# Aldo-keto reductase (APZ42_018563) in Daphnia magna

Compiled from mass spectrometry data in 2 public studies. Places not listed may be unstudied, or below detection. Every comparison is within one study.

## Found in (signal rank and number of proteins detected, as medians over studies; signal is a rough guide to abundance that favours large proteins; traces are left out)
gut: rank 280 of 5000 (1 study)
whole organism: rank 430 of 2300 (1 study)
whole body: rank 700 of 4400 (1 study)